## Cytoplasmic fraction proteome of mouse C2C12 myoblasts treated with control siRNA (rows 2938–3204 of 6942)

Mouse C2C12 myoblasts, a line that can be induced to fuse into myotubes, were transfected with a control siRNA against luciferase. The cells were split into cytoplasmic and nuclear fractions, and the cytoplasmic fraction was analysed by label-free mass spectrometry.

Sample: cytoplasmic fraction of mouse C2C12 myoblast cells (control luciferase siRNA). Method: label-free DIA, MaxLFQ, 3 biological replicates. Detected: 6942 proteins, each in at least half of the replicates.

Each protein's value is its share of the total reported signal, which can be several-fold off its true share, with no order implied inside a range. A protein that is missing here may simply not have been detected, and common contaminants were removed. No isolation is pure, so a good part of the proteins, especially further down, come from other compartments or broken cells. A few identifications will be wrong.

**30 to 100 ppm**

| gene | protein name | known location |
| --- | --- | --- |
| Abhd4 | (Lyso)-N-acylphosphatidylethanolamine lipase |  |
| Acap2 | Arf-GAP with coiled-coil, ANK repeat and PH domain-containing protein 2 | endosome membrane and cell membrane |
| Acvr1 | Activin receptor type-1 | membrane |
| Agk | Acylglycerol kinase, mitochondrial | mitochondrion |
| Akr1e2 | 1,5-anhydro-D-fructose reductase | cytoplasm |
| Ammecr1 | Nuclear protein AMMECR1 | nucleus |
| Ampd3 | AMP deaminase 3 |  |
| Angptl2 | Angiopoietin-related protein 2 | secreted |
| Ankle2 | Ankyrin repeat and LEM domain-containing protein 2 | endoplasmic reticulum |
| Ankrd13a | Ankyrin repeat domain-containing protein 13A | cell membrane and late endosome |
| Aqr | RNA helicase aquarius | nucleus and nucleoplasm |
| Arhgap5 | Rho GTPase-activating protein 5 | cytoplasm and cell membrane |
| Arhgef10l | Rho guanine nucleotide exchange factor 10-like protein | cytoplasm |
| Arl6 | ADP-ribosylation factor-like protein 6 | cell projection and cilium membrane |
| Ascc1 | Activating signal cointegrator 1 complex subunit 1 | nucleus |
| Ash2l | Set1/Ash2 histone methyltransferase complex subunit ASH2 | nucleus |
| Aspscr1 | Tether containing UBX domain for GLUT4 | endomembrane system and endoplasmic reticulum |
| Atg5 | Autophagy protein 5 | cytoplasm and preautophagosomal structure membrane |
| Atp5me | ATP synthase F(0) complex subunit e, mitochondrial | mitochondrion |
| Atp6v1d | V-type proton ATPase subunit D | membrane and cytoplasmic vesicle |
| Axl | Tyrosine-protein kinase receptor UFO | cell membrane |
| Bcs1l | Mitochondrial chaperone BCS1 | mitochondrion |
| Bid | BH3-interacting domain death agonist | cytoplasm and mitochondrion |
| Capn6 | Calpain-6 | cytoplasm and perinuclear region |
| Carnmt1 | Carnosine N-methyltransferase | cytoplasm and cytosol |
| Cbx1 | Chromobox protein homolog 1 | nucleus |
| Ccdc102a | Coiled-coil domain-containing protein 102A |  |
| Ccdc50 | Coiled-coil domain-containing protein 50 | cytoplasm |
| Ccdc88a | Girdin | cell membrane and cytoplasm |
| Ccn1 | CCN family member 1 | secreted |
| Cd151 | CD151 antigen | cell membrane |
| Cemip2 | Cell surface hyaluronidase | cell membrane |
| Chaf1b | Chromatin assembly factor 1 subunit B | nucleus and cytoplasm |
| Ciao1 | Probable cytosolic iron-sulfur protein assembly protein CIAO1 | cytoplasm |
| Cisd1 | CDGSH iron-sulfur domain-containing protein 1 | mitochondrion |
| Clasp2 | CLIP-associating protein 2 | cytoplasm and cytoskeleton |
| Clcc1 | Chloride channel CLIC-like protein 1 | endoplasmic reticulum |
| Cltb | Clathrin light chain B | cytoplasmic vesicle membrane and membrane |
| Cnot10 | CCR4-NOT transcription complex subunit 10 | cytoplasm and nucleus |
| Cog4 | Conserved oligomeric Golgi complex subunit 4 | cytoplasm and cytosol |
| Cog5 | Conserved oligomeric Golgi complex subunit 5 | cytoplasm and cytosol |
| Col5a2 | Collagen alpha-2(V) chain | secreted and extracellular space |
| Commd5 | COMM domain-containing protein 5 | nucleus and cytoplasm |
| Commd9 | COMM domain-containing protein 9 | nucleus and cytoplasmic vesicle |
| Crbn | Protein cereblon | cytoplasm and nucleus |
| Creld2 | Protein disulfide isomerase Creld2 | endoplasmic reticulum |
| Ctdnep1 | CTD nuclear envelope phosphatase 1 | endoplasmic reticulum and nucleus |
| Dctn3 | Dynactin subunit 3 | cytoplasm and cytoskeleton |
| Ddrgk1 | DDRGK domain-containing protein 1 | endoplasmic reticulum |
| Dhodh | Dihydroorotate dehydrogenase (quinone), mitochondrial | mitochondrion |
| Dhx9 | ATP-dependent RNA helicase A | nucleus and nucleoplasm |
| Dpy19l1 | Protein C-mannosyl-transferase DPY19L1 | endoplasmic reticulum |
| Dyrk1a | Dual specificity tyrosine-phosphorylation-regulated kinase 1A | nucleus |
| Ech1 | Delta(3,5)-Delta(2,4)-dienoyl-CoA isomerase, mitochondrial | mitochondrion and peroxisome |
| Edem3 | ER degradation-enhancing alpha-mannosidase-like protein 3 | endoplasmic reticulum |
| Eef2k | Eukaryotic elongation factor 2 kinase |  |
| Efcab14 | EF-hand calcium-binding domain-containing protein 14 |  |
| Eloa | Elongin-A | nucleus |
| Emc8 | ER membrane protein complex subunit 8 | endoplasmic reticulum |
| Endog | Endonuclease G, mitochondrial | mitochondrion |
| Erap1 | Endoplasmic reticulum aminopeptidase 1 | endoplasmic reticulum |
| Erbin | Erbin | cell junction and hemidesmosome |
| Ercc6l | DNA excision repair protein ERCC-6-like | chromosome and centromere |
| Erg28 | Ergosterol biosynthetic protein 28 homolog | endoplasmic reticulum |
| Exoc2 | Exocyst complex component 2 | midbody and midbody ring |
| Exosc3 | Exosome complex component RRP40 | cytoplasm and nucleus |
| Exosc4 | Exosome complex component RRP41 | cytoplasm and nucleus |
| Fam91a1 | Protein FAM91A1 | Golgi and cytoplasmic vesicle |
| Fastkd2 | FAST kinase domain-containing protein 2, mitochondrial | mitochondrion |
| Fhip2a | FHF complex subunit HOOK interacting protein 2A |  |
| Fkbp15 | FK506-binding protein 15 | cytoplasm and cell projection |
| Fnbp1 | Formin-binding protein 1 | cytoplasm and cytoskeleton |
| FRRS1 | Ferric-chelate reductase 1 | membrane |
| Fv4 | Retrovirus-related Env polyprotein from Fv-4 locus |  |
| Gbe1 | 1,4-alpha-glucan-branching enzyme |  |
| Gins2 | DNA replication complex GINS protein PSF2 | nucleus and chromosome |
| Gne | Bifunctional UDP-N-acetylglucosamine 2-epimerase/N-acetylmannosamine kinase | cytoplasm and cytosol |
| Gnpda2 | Glucosamine-6-phosphate deaminase 2 | cytoplasm |
| Golga4 | Golgin subfamily A member 4 | cytoplasm and Golgi |
| Golim4 | Golgi integral membrane protein 4 | Golgi and endosome membrane |
| Gosr2 | Golgi SNAP receptor complex member 2 | Golgi and endoplasmic reticulum |
| Gpc1 | Glypican-1 | cell membrane and endosome |
| Gpkow | G-patch domain and KOW motifs-containing protein | nucleus |
| Gpsm1 | G-protein-signaling modulator 1 | cytoplasm and cytosol |
| Gys1 | Glycogen [starch] synthase, muscle |  |
| H1f10 | H1 histone family, member X |  |
| H6pd | GDH/6PGL endoplasmic bifunctional protein | endoplasmic reticulum |
| Hagh | Hydroxyacylglutathione hydrolase, mitochondrial | mitochondrion and cytoplasm |
| Hars2 | Histidine--tRNA ligase, mitochondrial | mitochondrion |
| Hccs | Holocytochrome c-type synthase | mitochondrion and membrane |
| Hdac6 | Protein deacetylase HDAC6 | cytoplasm and cytoskeleton |
| Hemk2 | Methyltransferase HEMK2 | nucleus |
| Hnrnpr | Heterogeneous nuclear ribonucleoprotein R |  |
| Hspb6 | Heat shock protein beta-6 | cytoplasm and nucleus |
| Hycc1 | Hyccin | cytoplasm and cytosol |
| Ifi211 | Interferon-activable protein 211 | nucleus |
| Ik | Protein Red | nucleus and nucleoplasm |
| Iqsec1 | IQ motif and SEC7 domain-containing protein 1 | cytoplasm and nucleus |
| Itpr2 | Inositol 1,4,5-trisphosphate-gated calcium channel ITPR2 | endoplasmic reticulum and cytoplasmic vesicle |
| Itprip | Inositol 1,4,5-trisphosphate receptor-interacting protein | cell membrane and nucleus |
| Itsn1 | Intersectin-1 | endomembrane system and synapse |
| Itsn2 | Intersectin-2 | cytoplasm |
| Katna1 | Katanin p60 ATPase-containing subunit A1 | cytoplasm and midbody |
| Kif3b | Kinesin-like protein KIF3B | cytoplasm and cytoskeleton |
| Kirrel1 | Kin of IRRE-like protein 1 | cell membrane |
| Kpna1 | Importin subunit alpha-5 | cytoplasm and nucleus |
| Lcmt1 | Leucine carboxyl methyltransferase 1 |  |
| Limd1 | LIM domain-containing protein 1 | cytoplasm and nucleus |
| Lipa | Lysosomal acid lipase/cholesteryl ester hydrolase | lysosome |
| Llgl1 | Lethal(2) giant larvae protein homolog 1 | early endosome membrane and Golgi |
| Lrrc8a | Volume-regulated anion channel subunit LRRC8A | cell membrane and lysosome |
| Lsg1 | Large subunit GTPase 1 homolog | cytoplasm and endoplasmic reticulum |
| Lsm14b | Protein LSM14 homolog B | cytoplasm and cytoplasmic ribonucleoprotein granule |
| Mapk11 | Mitogen-activated protein kinase 11 | cytoplasm and nucleus |
| Mapk12 | Mitogen-activated protein kinase 12 | cytoplasm and nucleus |
| Mapre2 | Microtubule-associated protein RP/EB family member 2 | cytoplasm and cytoskeleton |
| Mapre3 | Microtubule-associated protein RP/EB family member 3 | cytoplasm and cytoskeleton |
| Marcksl1 | MARCKS-related protein | cytoplasm and cytoskeleton |
| Mettl16 | RNA N(6)-adenosine-methyltransferase METTL16 | nucleus and cytoplasm |
| Mfap1a | Microfibrillar-associated protein 1A | nucleus |
| Mfn1 | Mitofusin-1 | mitochondrion |
| Mix23 | Protein MIX23 |  |
| Mrc2 | C-type mannose receptor 2 | membrane |
| Mrpl1 | Large ribosomal subunit protein uL1m | mitochondrion |
| Mrpl11 | Large ribosomal subunit protein uL11m | mitochondrion |
| Mrpl12 | Large ribosomal subunit protein bL12m | mitochondrion |
| Mrpl17 | Large ribosomal subunit protein bL17m | mitochondrion |
| Mrpl41 | Large ribosomal subunit protein mL41 | mitochondrion |
| Mrpl48 | Large ribosomal subunit protein mL48 | mitochondrion |
| Mrps31 | Small ribosomal subunit protein mS31 | mitochondrion |
| Mt1 | Metallothionein-1 |  |
| Mtarc2 | Mitochondrial amidoxime reducing component 2 | mitochondrion and peroxisome |
| Mtfr1l | Mitochondrial fission regulator 1-like | mitochondrion |
| Mtrex | Exosome RNA helicase MTR4 | nucleus and nucleoplasm |
| Ncs1 | Neuronal calcium sensor 1 | Golgi and postsynaptic density |
| Ndufb11 | NADH dehydrogenase [ubiquinone] 1 beta subcomplex subunit 11, mitochondrial | mitochondrion |
| Ndufv2 | NADH dehydrogenase [ubiquinone] flavoprotein 2, mitochondrial | mitochondrion |
| Nelfcd | Negative elongation factor D | nucleus |
| Nfic | Nuclear factor 1 C-type | nucleus |
| Nfkbia | NF-kappa-B inhibitor alpha | cytoplasm and nucleus |
| Nop2 | 28S rRNA (cytosine-C(5))-methyltransferase | nucleus and nucleolus |
| Nup133 | Nuclear pore complex protein Nup133 | nucleus and nuclear pore complex |
| Nup85 | Nuclear pore complex protein Nup85 | nucleus and nuclear pore complex |
| Osbpl8 | Oxysterol-binding protein-related protein 8 | endoplasmic reticulum and nucleus |
| Pacs2 | Phosphofurin acidic cluster sorting protein 2 | endoplasmic reticulum and mitochondrion |
| Paf1 | RNA polymerase II-associated factor 1 homolog | nucleus |
| Pals2 | Protein PALS2 | membrane |
| Patl1 | Protein PAT1 homolog 1 | cytoplasm and p-body |
| Pc | Pyruvate carboxylase, mitochondrial | mitochondrion |
| Pex3 | Peroxisomal biogenesis factor 3 | peroxisome |
| Phlda3 | Pleckstrin homology-like domain family A member 3 | cytoplasm and membrane |
| Pi4kb | Phosphatidylinositol 4-kinase beta | endomembrane system and mitochondrion |
| Pik3r4 | Phosphoinositide 3-kinase regulatory subunit 4 | late endosome and cytoplasmic vesicle |
| Pip4k2a | Phosphatidylinositol 5-phosphate 4-kinase type-2 alpha | cell membrane and nucleus |
| Pisd | Phosphatidylserine decarboxylase proenzyme, mitochondrial | mitochondrion and cytoplasm |
| Pitpnm1 | Membrane-associated phosphatidylinositol transfer protein 1 | cytoplasm and Golgi |
| Plcd3 | 1-phosphatidylinositol 4,5-bisphosphate phosphodiesterase delta-3 | membrane and cytoplasm |
| Plekha5 | Pleckstrin homology domain-containing, family A member 5 |  |
| Plxna1 | Plexin-A1 | cell membrane |
| Pmvk | Phosphomevalonate kinase | cytoplasm and cytosol |
| Polb | DNA polymerase beta | nucleus and cytoplasm |
| Pole | DNA polymerase epsilon catalytic subunit A | nucleus |
| Pon2 | Serum paraoxonase/arylesterase 2 | membrane |
| Pon3 | Serum paraoxonase/lactonase 3 | secreted and extracellular space |
| Pop1 | Processing of 1, ribonuclease P/MRP family, (S. cerevisiae) |  |
| Popdc3 | Popeye domain-containing protein 3 | membrane |
| Ppcs | Phosphopantothenate--cysteine ligase |  |
| Ppfia1 | Ppfia1 protein |  |
| Ppie | Peptidyl-prolyl cis-trans isomerase E | nucleus |
| Prcp | Lysosomal Pro-X carboxypeptidase | lysosome |
| Prkar2a | cAMP-dependent protein kinase type II-alpha regulatory subunit | cytoplasm and cell membrane |
| Prmt7 | Protein arginine N-methyltransferase 7 | cytoplasm and cytosol |
| Ptar1 | Protein prenyltransferase alpha subunit repeat-containing 1 |  |
| Ptgs2 | Prostaglandin G/H synthase 2 | microsome membrane and endoplasmic reticulum |
| Pus7 | Pseudouridylate synthase 7 homolog | nucleus |
| Pwp1 | Periodic tryptophan protein 1 homolog | nucleus and nucleolus |
| Rab4b | Ras-related protein Rab-4B | cell membrane and early endosome membrane |
| Rabep2 | Rab GTPase-binding effector protein 2 | cytoplasm and early endosome |
| Ranbp9 | Ran-binding protein 9 | cytoplasm and cell membrane |
| Rap2b | Ras-related protein Rap-2b | recycling endosome membrane |
| Rapgef1 | Rap guanine nucleotide exchange factor (GEF) 1 |  |
| Rasa4 | Ras GTPase-activating protein 4 | cytoplasm and cytosol |
| Rbm14 | RNA-binding protein 14 | nucleus and nucleolus |
| Rbms1 | RNA-binding motif, single-stranded-interacting protein 1 | nucleus |
| Rela | Transcription factor p65 | nucleus and cytoplasm |
| Relch | RAB11-binding protein RELCH | recycling endosome and Golgi |
| Renbp | N-acylglucosamine 2-epimerase |  |
| Rimoc1 | RAB7A-interacting MON1-CCZ1 complex subunit 1 | cytoplasm and cytosol |
| Riok1 | Serine/threonine-protein kinase RIO1 | cytoplasm and cytosol |
| Rpap3 | RNA polymerase II-associated protein 3 |  |
| Rpl22l1 | Ribosomal protein eL22-like 1 |  |
| Rpp30 | Ribonuclease P protein subunit p30 | nucleus and nucleolus |
| Rprd1b | Regulation of nuclear pre-mRNA domain-containing protein 1B | nucleus |
| Rras | Ras-related protein R-Ras | cell membrane |
| Rrp8 | Ribosomal RNA-processing protein 8 | nucleus and nucleolus |
| Rwdd4 | RWD domain-containing protein 4 |  |
| Samd4a | Protein Smaug homolog 1 | cytoplasm and cell projection |
| Scd1 | Acyl-CoA desaturase 1 | endoplasmic reticulum and microsome membrane |
| Sdf2l1 | Stromal cell-derived factor 2-like protein 1 | endoplasmic reticulum |
| Sec16a | Protein transport protein Sec16A | endoplasmic reticulum and Golgi |
| Sec24a | Protein transport protein Sec24A | cytoplasmic vesicle and copii-coated vesicle membrane |
| Serpinf1 | Pigment epithelium-derived factor | secreted and melanosome |
| Sf3a1 | Splicing factor 3A subunit 1 | nucleus |
| Sf3a2 | Splicing factor 3A subunit 2 | nucleus |
| Sgpp1 | Sphingosine-1-phosphate phosphatase 1 | endoplasmic reticulum and cell membrane |
| Sh3pxd2a | SH3 and PX domain-containing protein 2A | cytoplasm and cell projection |
| Shc1 | SHC-transforming protein 1 | cytoplasm and cell junction |
| Shoc2 | Leucine-rich repeat protein SHOC-2 | cytoplasm and nucleus |
| Slc25a22 | Mitochondrial glutamate carrier 1 | mitochondrion |
| Slc27a4 | Long-chain fatty acid transport protein 4 | endoplasmic reticulum |
| Slc31a1 | High affinity copper uptake protein 1 | cell membrane and early endosome membrane |
| Slc35b2 | Adenosine 3'-phospho 5'-phosphosulfate transporter 1 | Golgi |
| Slmap | Sarcolemmal membrane-associated protein | cell membrane and sarcolemma |
| Smap2 | Stromal membrane-associated protein 2 | cytoplasm |
| Smarcc1 | SWI/SNF complex subunit SMARCC1 | nucleus and cytoplasm |
| Smg8 | Nonsense-mediated mRNA decay factor SMG8 |  |
| Smndc1 | Survival of motor neuron-related-splicing factor 30 | nucleus and cajal body |
| Snap23 | Synaptosomal-associated protein 23 | cell membrane and synapse |
| Snx15 | Sorting nexin-15 | cytoplasm and membrane |
| Snx7 | Sorting nexin-7 | early endosome membrane |
| Srgap2 | SLIT-ROBO Rho GTPase-activating protein 2 | cell membrane and cell projection |
| Sspn | Sarcospan | cell membrane and sarcolemma |
| Ssu72 | RNA polymerase II subunit A C-terminal domain phosphatase SSU72 | nucleus and cytoplasm |
| Stk25 | Serine/threonine-protein kinase 25 | cytoplasm and Golgi |
| Stn1 | CST complex subunit STN1 | nucleus and chromosome |
| Supv3l1 | ATP-dependent RNA helicase SUPV3L1, mitochondrial | nucleus and mitochondrion |
| Swi5 | DNA repair protein SWI5 homolog | nucleus |
| Tango2 | Transport and Golgi organization 2 homolog | cytoplasm and mitochondrion |
| Tbc1d8b | TBC1 domain family member 8B | cytoplasm and cytosol |
| Tfip11 | Tuftelin-interacting protein 11 | cytoplasm and nucleus |
| Thrap3 | Thyroid hormone receptor-associated protein 3 | nucleus and nucleoplasm |
| Thyn1 | Thymocyte nuclear protein 1 | nucleus |
| Tm9sf1 | Transmembrane 9 superfamily member 1 | lysosome and cytoplasmic vesicle |
| Tmed3 | Transmembrane emp24 domain-containing protein 3 | endoplasmic reticulum and Golgi |
| Tmem119 | Transmembrane protein 119 | cell membrane and cytoplasm |
| Tmem181a | Transmembrane protein 181A |  |
| Tnc | Tenascin | secreted and extracellular space |
| Tprkb | EKC/KEOPS complex subunit Tprkb | cytoplasm and cytosol |
| Tpst2 | Protein-tyrosine sulfotransferase 2 | Golgi |
| Trappc12 | Trafficking protein particle complex subunit 12 | endoplasmic reticulum and nucleus |
| Trappc9 | Trafficking protein particle complex subunit 9 | Golgi and endoplasmic reticulum |
| Trim25 | E3 ubiquitin/ISG15 ligase TRIM25 | cytoplasm and stress granule |
| Trmt10c | tRNA methyltransferase 10 homolog C | mitochondrion |
| Trmt6 | tRNA (adenine(58)-N(1))-methyltransferase non-catalytic subunit TRM6 | nucleus |
| Trp53rka | non-specific serine/threonine protein kinase |  |
| Tspo | Translocator protein | mitochondrion and membrane |
| Tubgcp3 | Gamma-tubulin complex component 3 | cytoplasm and cytoskeleton |
| Tusc3 | Dolichyl-diphosphooligosaccharide--protein glycosyltransferase subunit TUSC3 | endoplasmic reticulum |
| Tut7 | Terminal uridylyltransferase 7 | cytoplasm |
| Ube4a | Ubiquitin conjugation factor E4 A | cytoplasm |
| Ubr2 | E3 ubiquitin-protein ligase UBR2 | nucleus and chromosome |
| Ubr7 | Putative E3 ubiquitin-protein ligase UBR7 |  |
| Uck2 | Uridine-cytidine kinase 2 |  |
| Uevld | Ubiquitin-conjugating enzyme E2 variant 3 |  |
| Unc119b | Protein unc-119 homolog B | cell projection and cilium |
| Usp39 | Ubiquitin carboxyl-terminal hydrolase 39 | nucleus |
| Vamp7 | Vesicle-associated membrane protein 7 | cytoplasmic vesicle and secretory vesicle membrane |
| Vcpip1 | Deubiquitinating protein VCPIP1 | nucleus and cytoplasm |
| Vps4a | Vacuolar protein sorting-associated protein 4A | late endosome membrane and midbody |
| Wbp4 | WW domain-binding protein 4 | nucleus |
| Wdr4 | tRNA (guanine-N(7)-)-methyltransferase non-catalytic subunit WDR4 | nucleus and chromosome |
| Wrnip1 | ATPase WRNIP1 | nucleus and cytoplasm |
| Wwc2 | Protein WWC2 | cytoplasm and cytosol |
| Xpnpep3 | Xaa-Pro aminopeptidase 3 | mitochondrion and cytoplasm |
| Xrn1 | 5'-3' exoribonuclease 1 | cytoplasm |
| Yy1 | Transcriptional repressor protein YY1 | nucleus and cytoplasm |
| Zwilch | Protein zwilch homolog | chromosome and centromere |